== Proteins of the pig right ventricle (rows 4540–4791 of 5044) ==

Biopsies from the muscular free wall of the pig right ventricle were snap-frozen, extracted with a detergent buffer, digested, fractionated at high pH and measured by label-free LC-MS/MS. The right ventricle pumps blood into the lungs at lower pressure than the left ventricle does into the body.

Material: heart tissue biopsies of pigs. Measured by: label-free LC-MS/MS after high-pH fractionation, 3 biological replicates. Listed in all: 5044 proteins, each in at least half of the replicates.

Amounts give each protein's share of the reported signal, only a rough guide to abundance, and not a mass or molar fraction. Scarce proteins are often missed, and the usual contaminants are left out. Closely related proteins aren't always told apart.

ENSSSCG00000029382 (Uncharacterized protein): 2.4 ppm; EIF4ENIF1 (eukaryotic translation initiation factor 4E nuclear import factor 1): 2.4 ppm; LACE1 (Uncharacterized protein): 2.4 ppm; INPP5F (Uncharacterized protein): 2.4 ppm; KIF3A (kinesin family member 3A): 2.4 ppm; ARID1A (AT rich interactive domain 1A (SWI-like)): 2.4 ppm; ENSSSCG00000004080 (myc target 1): 2.4 ppm; ENSSSCG00000021656 (kalirin, RhoGEF kinase): 2.4 ppm; ENSSSCG00000025310 (transmembrane protein 199): 2.4 ppm; ENSSSCG00000030399 (Uncharacterized protein): 2.4 ppm; ENSSSCG00000030439 (Peptidyl-prolyl cis-trans isomerase): 2.4 ppm; DDX50 (DEAD (Asp-Glu-Ala-Asp) box polypeptide 50): 2.4 ppm; CDK6 (cyclin-dependent kinase 6): 2.4 ppm; PLCB1 (Uncharacterized protein): 2.4 ppm; ACTR5 (ARP5 actin-related protein 5 homolog (yeast)): 2.3 ppm; HABP2 (hyaluronan-binding protein 2): 2.3 ppm; RFC4 (replication factor C (activator 1) 4, 37kDa): 2.3 ppm; RARRES2 (retinoic acid receptor responder (tazarotene induced) 2): 2.3 ppm; FILIP1L (filamin A interacting protein 1-like): 2.3 ppm; ZNF24 (zinc finger protein 24): 2.3 ppm; RCC1L (Williams-Beuren syndrome chromosome region 16): 2.3 ppm; CALCRL (Sus scrofa calcitonin receptor-like (CALCRL), mRNA.): 2.3 ppm; STK10 (Uncharacterized protein): 2.3 ppm; SPP2 (Uncharacterized protein): 2.3 ppm; ENSSSCG00000027209 (Uncharacterized protein): 2.3 ppm; AKR1CL1 (Aldo-keto reductase): 2.3 ppm; LSS (lanosterol synthase (2,3-oxidosqualene-lanosterol cyclase)): 2.3 ppm; GRB14 (growth factor receptor-bound protein 14): 2.3 ppm.
SDHAF3 (ACN9 homolog (S. cerevisiae)): 2.3 ppm; ADAM22 (ADAM metallopeptidase domain 22): 2.3 ppm; NCOA1 (nuclear receptor coactivator 1): 2.3 ppm; ITIH5 (Uncharacterized protein): 2.3 ppm; TXNDC15 (thioredoxin domain containing 15): 2.3 ppm; ENSSSCG00000021621 (regulator of G-protein signaling 6): 2.3 ppm; PICK1 (protein interacting with PRKCA 1): 2.3 ppm; POGZ (pogo transposable element with ZNF domain): 2.3 ppm; DHX8 (DEAH (Asp-Glu-Ala-His) box polypeptide 8): 2.3 ppm; KCMF1 (potassium channel modulatory factor 1): 2.2 ppm; ENSSSCG00000003839 (phosphatidic acid phosphatase type 2B): 2.2 ppm; TM9SF1 (Uncharacterized protein): 2.2 ppm; DHRS1 (dehydrogenase/reductase (SDR family) member 1): 2.2 ppm; QTRT1 (queuine tRNA-ribosyltransferase 1): 2.2 ppm; CCDC9 (coiled-coil domain containing 9): 2.2 ppm; KIAA1671: 2.2 ppm; PHACTR2 (Uncharacterized protein): 2.2 ppm; CDK2 (cyclin-dependent kinase 2): 2.2 ppm; FAM171A1 (family with sequence similarity 171, member A1): 2.2 ppm; MBLAC2 (metallo-beta-lactamase domain containing 2): 2.2 ppm; ENSSSCG00000026230 (Uncharacterized protein): 2.2 ppm; RBM33 (RNA binding motif protein 33): 2.2 ppm; ENSSSCG00000014191: 2.2 ppm; RCOR1 (REST corepressor 1): 2.2 ppm; AMOTL2 (Uncharacterized protein): 2.2 ppm; RABL6 (RAB, member RAS oncogene family-like 6): 2.2 ppm; LIPT2 (Putative lipoyltransferase 2, mitochondrial): 2.2 ppm; RBM4B (RNA-binding protein 4B): 2.2 ppm.
ENSSSCG00000026016 (Uncharacterized protein): 2.2 ppm; MTFMT (mitochondrial methionyl-tRNA formyltransferase): 2.2 ppm; CRELD2 (cysteine-rich with EGF-like domains 2): 2.2 ppm; HMGN3 (high mobility group nucleosomal binding domain 3): 2.2 ppm; ENSSSCG00000022796 (Uncharacterized protein): 2.2 ppm; ENSSSCG00000006221 (Uncharacterized protein): 2.2 ppm; C2orf76 (chromosome 2 open reading frame 76): 2.2 ppm; SCARA5 (scavenger receptor class A, member 5): 2.2 ppm; ENSSSCG00000029657: 2.2 ppm; ENSSSCG00000025800 (Uncharacterized protein): 2.2 ppm; CD68 (Uncharacterized protein): 2.2 ppm; GAP43 (growth associated protein 43): 2.2 ppm; FRMD8 (FERM domain containing 8): 2.2 ppm; ENSSSCG00000027809 (Uncharacterized protein): 2.2 ppm; ENSSSCG00000026625 (Uncharacterized protein): 2.2 ppm; ENSSSCG00000008231 (Uncharacterized protein): 2.1 ppm; TOMM7 (Mitochondrial import receptor subunit TOM7 homolog): 2.1 ppm; BIN2: 2.1 ppm; UBR2: 2.1 ppm; DNAJC17 (DnaJ (Hsp40) homolog, subfamily C, member 17): 2.1 ppm; ARHGAP29 (Uncharacterized protein): 2.1 ppm; ENSSSCG00000003647 (Uncharacterized protein): 2.1 ppm; RBKS (ribokinase): 2.1 ppm; PRKAG3 (Sus scrofa protein kinase, AMP-activated, gamma 3 non-catalytic subunit (PRKAG3), mRNA.): 2.1 ppm; ESRRA (estrogen-related receptor alpha): 2.1 ppm; TNPO3 (transportin 3): 2.1 ppm; ENSSSCG00000021575 (low density lipoprotein receptor-related protein 5-like): 2.1 ppm; INA (internexin neuronal intermediate filament protein, alpha): 2.1 ppm.
HSF1 (heat shock transcription factor 1): 2.1 ppm; PITPNM1 (phosphatidylinositol transfer protein, membrane-associated 1): 2.1 ppm; LSG1 (large 60S subunit nuclear export GTPase 1): 2.1 ppm; DNAJB5 (DnaJ (Hsp40) homolog, subfamily B, member 5): 2.1 ppm; RXRG (Sus scrofa retinoid X receptor, gamma (RXRG), mRNA.): 2.1 ppm; ENSSSCG00000025165 (Uncharacterized protein): 2.1 ppm; FRZB (frizzled-related protein): 2.1 ppm; TEK (TEK tyrosine kinase, endothelial): 2.1 ppm; NCBP2: 2.1 ppm; GATA6 (Sus scrofa transcription factor GATA-6 (GATA-6), mRNA.): 2.1 ppm; AQR (Uncharacterized protein): 2.1 ppm; SEC61A1 (Sus scrofa Sec61 alpha 1 subunit (S. cerevisiae) (SEC61A1), mRNA.): 2.1 ppm; LIX1L (Lix1 homolog (chicken) like): 2.1 ppm; ENSSSCG00000015104 (trafficking protein particle complex 4): 2.1 ppm; OSBPL3 (oxysterol binding protein-like 3): 2.1 ppm; ETV6 (ets variant 6): 2 ppm; WIZ (widely interspaced zinc finger motifs): 2 ppm; ARAP3 (ArfGAP with RhoGAP domain, ankyrin repeat and PH domain 3): 2 ppm; IMPA2 (inositol(myo)-1(or 4)-monophosphatase 2): 2 ppm; ENSSSCG00000026102 (Uncharacterized protein): 2 ppm; ADCY5 (Uncharacterized protein): 2 ppm; ATP2C1 (ATPase, Ca++ transporting, type 2C, member 1): 2 ppm; INTS13 (asunder spermatogenesis regulator): 2 ppm; THBD (thrombomodulin): 2 ppm; FAM210B (Sus scrofa chromosome 20 open reading frame 108 ortholog (C17H20orf108), mRNA.): 2 ppm; RWDD4 (RWD domain containing 4): 2 ppm; ENSSSCG00000021568 (Uncharacterized protein): 2 ppm; HMG20A (Uncharacterized protein): 2 ppm.
CDR2L (cerebellar degeneration-related protein 2-like): 2 ppm; SSSCA1 (Uncharacterized protein): 2 ppm; FAM32A (family with sequence similarity 32, member A): 2 ppm; ITGB3 (Sus scrofa integrin, beta 3 (platelet glycoprotein IIIa, antigen CD61) (ITGB3), mRNA.): 2 ppm; TMEM38B (transmembrane protein 38B): 2 ppm; ALG13 (ALG13, UDP-N-acetylglucosaminyltransferase subunit): 2 ppm; ENSSSCG00000026772 (Uncharacterized protein): 2 ppm; ARL1 (Sus scrofa ADP-ribosylation factor-like 1 (ARL1), mRNA.): 1.9 ppm; HIC1: 1.9 ppm; ENSSSCG00000006351 (Purkinje cell protein 4 like 1): 1.9 ppm; PRMT9 (protein arginine methyltransferase 9): 1.9 ppm; TAB2 (TGF-beta activated kinase 1/MAP3K7 binding protein 2): 1.9 ppm; NF2 (neurofibromin 2 (merlin)): 1.9 ppm; SLC4A3 (solute carrier family 4 (anion exchanger), member 3): 1.9 ppm; EI24 (etoposide induced 2.4): 1.9 ppm; SELK (Sus scrofa selenoprotein K (SELK), mRNA.): 1.9 ppm; NOS3 (nitric oxide synthase 3 (endothelial cell)): 1.9 ppm; ERBIN (Uncharacterized protein): 1.9 ppm; GIGYF2: 1.9 ppm; NF1 (Uncharacterized protein): 1.9 ppm; NBN (nibrin): 1.9 ppm; ENSSSCG00000013038 (DnaJ (Hsp40) homolog, subfamily C, member 4): 1.9 ppm; ADD2 (adducin 2 (beta)): 1.9 ppm; PTPN12 (protein tyrosine phosphatase, non-receptor type 12): 1.9 ppm; P3H3 (leprecan-like 2): 1.9 ppm; ENPP2 (ectonucleotide pyrophosphatase/phosphodiesterase 2): 1.9 ppm; RBMS1 (RNA binding motif, single stranded interacting protein 1): 1.9 ppm; NFKBIB (nuclear factor of kappa light polypeptide gene enhancer in B-cells inhibitor, beta): 1.9 ppm.
MYO9B (Uncharacterized protein): 1.9 ppm; SAA4: 1.9 ppm; ENSSSCG00000030611: 1.9 ppm; ENSSSCG00000030621 (Uncharacterized protein): 1.9 ppm; ENSSSCG00000004693 (Uncharacterized protein): 1.9 ppm; ACACA (acetyl-CoA carboxylase alpha): 1.9 ppm; SYNE3 (spectrin repeat containing, nuclear envelope family member 3): 1.9 ppm; KCNJ5 (G protein-activated inward rectifier potassium channel 4): 1.9 ppm; ENSSSCG00000021102 (macrophage erythroblast attacher): 1.9 ppm; MSH6 (Uncharacterized protein): 1.8 ppm; SERPINA6 (Sus scrofa serpin peptidase inhibitor, clade A (alpha-1 antiproteinase, antitrypsin), member 6 (SERPINA6), mRNA.): 1.8 ppm; TRIM25 (tripartite motif containing 25): 1.8 ppm; QTRTD1 (Uncharacterized protein): 1.8 ppm; TAF10 (TAF10 RNA polymerase II, TATA box binding protein (TBP)-associated factor, 30kDa): 1.8 ppm; MCMBP (minichromosome maintenance complex binding protein): 1.8 ppm; GALNS (galactosamine (N-acetyl)-6-sulfatase): 1.8 ppm; ENSSSCG00000006686 (peroxisomal biogenesis factor 11 beta): 1.8 ppm; ENSSSCG00000020763: 1.8 ppm; PPIL4 (peptidylprolyl isomerase (cyclophilin)-like 4): 1.8 ppm; DAD1 (Sus scrofa defender against cell death 1 (DAD1), mRNA.): 1.8 ppm; STARD10 (StAR-related lipid transfer (START) domain containing 10): 1.8 ppm; SLC2A1: 1.8 ppm; ARFGEF2 (ADP-ribosylation factor guanine nucleotide-exchange factor 2 (brefeldin A-inhibited)): 1.8 ppm; BCAR1 (breast cancer anti-estrogen resistance 1): 1.8 ppm; MAPK8: 1.8 ppm; PLEKHA1 (pleckstrin homology domain containing, family A (phosphoinositide binding specific) member 1): 1.8 ppm; IMPDH1 (IMP (inosine 5-monophosphate) dehydrogenase 1): 1.8 ppm; NAT10 (N-acetyltransferase 10 (GCN5-related)): 1.8 ppm.
PCID2 (PCI domain containing 2): 1.8 ppm; TEAD1 (TEA domain family member 1 (SV40 transcriptional enhancer factor)): 1.8 ppm; ENSSSCG00000003636: 1.8 ppm; UBE2B (ubiquitin-conjugating enzyme E2A): 1.8 ppm; AGAP3 (ArfGAP with GTPase domain, ankyrin repeat and PH domain 3): 1.8 ppm; TMTC3 (transmembrane and tetratricopeptide repeat containing 3): 1.8 ppm; ENSSSCG00000023710 (receptor accessory protein 1): 1.8 ppm; ENSSSCG00000028413 (tetratricopeptide repeat domain 9C): 1.8 ppm; PRTN3 (proteinase 3): 1.8 ppm; ENSSSCG00000029880 (Uncharacterized protein): 1.8 ppm; TBC1D1: 1.8 ppm; VPS52 (vacuolar protein sorting 52 homolog (S. cerevisiae)): 1.8 ppm; ENSSSCG00000028236 (Uncharacterized protein): 1.8 ppm; LRP12 (low density lipoprotein receptor-related protein 12): 1.8 ppm; ALOX5AP (Sus scrofa arachidonate 5-lipoxygenase-activating protein (ALOX5AP), mRNA.): 1.8 ppm; USP11 (ubiquitin specific peptidase 11): 1.7 ppm; SAP130 (Sin3A-associated protein, 130kDa): 1.7 ppm; ENSSSCG00000001861 (F-box protein 22): 1.7 ppm; SMPD2 (sphingomyelin phosphodiesterase 2, neutral membrane (neutral sphingomyelinase)): 1.7 ppm; ARHGAP4 (Rho GTPase activating protein 4): 1.7 ppm; LZTS1 (Uncharacterized protein): 1.7 ppm; ENSSSCG00000023179 (Uncharacterized protein): 1.7 ppm; ENSSSCG00000022673 (Uncharacterized protein): 1.7 ppm; ENSSSCG00000029402 (zinc finger protein 326): 1.7 ppm; ENSSSCG00000021013 (Uncharacterized protein): 1.7 ppm; TRAPPC1 (trafficking protein particle complex 1): 1.7 ppm; SESTD1 (Uncharacterized protein): 1.7 ppm; ENSSSCG00000006092 (chromosome 8 open reading frame 37): 1.7 ppm.
ENSSSCG00000022602 (Uncharacterized protein): 1.7 ppm; C19orf47 (chromosome 19 open reading frame 47): 1.7 ppm; TOR1B (Uncharacterized protein): 1.7 ppm; NAGLU (N-acetylglucosaminidase, alpha): 1.7 ppm; HSPA13 (heat shock protein 70kDa family, member 13): 1.7 ppm; FRYL (Uncharacterized protein): 1.7 ppm; INTS11 (cleavage and polyadenylation specific factor 3-like): 1.7 ppm; ENSSSCG00000021199 (Uncharacterized protein): 1.7 ppm; P3H4 (leprecan-like 4): 1.7 ppm; ENSSSCG00000002853 (chromosome 19 open reading frame 12): 1.7 ppm; RAB32 (RAB32, member RAS oncogene family): 1.7 ppm; NOB1 (NIN1/RPN12 binding protein 1 homolog (S. cerevisiae)): 1.7 ppm; NT5C (5, 3-nucleotidase, cytosolic): 1.7 ppm; RFC3 (replication factor C (activator 1) 3, 38kDa): 1.7 ppm; SIKE1 (suppressor of IKBKE 1): 1.7 ppm; TTC4 (tetratricopeptide repeat domain 4): 1.7 ppm; MCM4 (minichromosome maintenance complex component 4): 1.7 ppm; CDK18 (cyclin-dependent kinase 18): 1.7 ppm; BLOC1S2 (biogenesis of lysosomal organelles complex-1, subunit 2): 1.7 ppm; THBS3 (thrombospondin 3): 1.6 ppm; DENND1A: 1.6 ppm; CAMSAP1 (calmodulin regulated spectrin-associated protein 1): 1.6 ppm; FAM160A2 (family with sequence similarity 160, member A2): 1.6 ppm; PES1 (Sus scrofa pescadillo homolog 1, containing BRCT domain (zebrafish) (PES1), mRNA.): 1.6 ppm; DLG4: 1.6 ppm; ENSSSCG00000023109 (guanine nucleotide binding protein-like 2 (nucleolar)): 1.6 ppm; MID1 (midline 1): 1.6 ppm; USHBP1 (Usher syndrome 1C binding protein 1): 1.6 ppm.
ENSSSCG00000024465 (Uncharacterized protein): 1.6 ppm; ADAL (adenosine deaminase-like): 1.6 ppm; STRADB (Uncharacterized protein): 1.6 ppm; TYW5 (Uncharacterized protein): 1.6 ppm; LTBP1 (latent transforming growth factor beta binding protein 1): 1.6 ppm; VPS51 (vacuolar protein sorting 51 homolog (S. cerevisiae)): 1.6 ppm; RABAC1 (Rab acceptor 1 (prenylated)): 1.6 ppm; GAK (cyclin G associated kinase): 1.6 ppm; NCK2 (Sus scrofa NCK adaptor protein 2 (NCK2), mRNA.): 1.6 ppm; ENSSSCG00000029947 (Uncharacterized protein): 1.6 ppm; ENSSSCG00000028724 (Uncharacterized protein): 1.6 ppm; METTL15 (methyltransferase like 15): 1.6 ppm; MBOAT2 (membrane bound O-acyltransferase domain containing 2): 1.6 ppm; INMT: 1.6 ppm; WDR70 (WD repeat domain 70): 1.6 ppm; GUCY1B3 (guanylate cyclase 1, soluble, beta 3): 1.6 ppm; CDK13 (cyclin-dependent kinase 13): 1.6 ppm; ENSSSCG00000021642 (GID complex subunit 8): 1.6 ppm; NHSL1 (NHS-like 1): 1.6 ppm; ENSSSCG00000029712 (Uncharacterized protein): 1.6 ppm; ENSSSCG00000028993 (Uncharacterized protein): 1.6 ppm; STK39 (Uncharacterized protein): 1.6 ppm; NFKB1 (Sus scrofa nuclear factor of kappa light polypeptide gene enhancer in B-cells 1 (NFKB1), mRNA.): 1.6 ppm; MXRA8 (matrix-remodelling associated 8): 1.6 ppm; CCDC85A (coiled-coil domain containing 85A): 1.6 ppm; ASNS (Sus scrofa asparagine synthetase (glutamine-hydrolyzing) (ASNS), mRNA.): 1.6 ppm; GLB1: 1.5 ppm; DGKA (Sus scrofa diacylglycerol kinase, alpha 80kDa (DGKA), mRNA.): 1.5 ppm.